== Mouse heart metabolites after 10 Gy irradiation in iron-loaded mice (positive ion mode) ==

Mice were given intravenous iron dextran twice a week for two weeks to model transfusional iron overload. They then received 10 Gy of caesium-137 gamma radiation in two fractions three hours apart, a dose in the lethal range for mice, and hearts were taken four days later. Iron-loaded, non-irradiated hearts are the reference, and metabolites were profiled by reversed-phase LC-MS in positive ion mode.

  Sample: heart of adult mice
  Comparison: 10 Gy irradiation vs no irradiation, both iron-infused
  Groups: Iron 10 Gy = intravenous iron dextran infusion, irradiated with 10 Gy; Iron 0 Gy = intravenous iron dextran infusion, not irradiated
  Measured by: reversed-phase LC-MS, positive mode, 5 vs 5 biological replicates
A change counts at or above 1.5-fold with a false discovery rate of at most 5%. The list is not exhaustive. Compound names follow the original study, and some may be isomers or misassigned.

Of 98 compounds compared, 9 were higher and 3 lower in “Iron 10 Gy” than in “Iron 0 Gy”.

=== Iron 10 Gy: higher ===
molecule	fold	consistent replicates
ADP-ribose	7.5-fold	5/5
gamma-Glutamylputrescine	7.3-fold	5/5
Pantetheine 4'-phosphate	4.9-fold	5/5
UMP	3.3-fold	5/5
GMP	2.1-fold	5/5
AMP	1.9-fold	5/5
CAR 3:0	1.9-fold	5/5
Nicotinamide	1.8-fold	5/5
Carnosine	1.5-fold	5/5

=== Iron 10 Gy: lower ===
metabolite	fold	consistent replicates
Phosphocreatine	170-fold	5/5
NAD+	2.8-fold	5/5
Anthranilic acid	1.6-fold	5/5

NAD+ decreases while ADP-ribose and nicotinamide, the two products of NAD+ cleavage, both increase, consistent with NAD+ consumption after radiation-induced DNA damage. Nucleotide monophosphates (AMP, GMP, UMP) rise and phosphocreatine falls sharply, pointing to energy stress. gamma-Glutamylputrescine, a polyamine derivative, is also higher. Phosphocreatine breaks down within moments of cardiac ischaemia, so tissue handling may add to the size of its drop.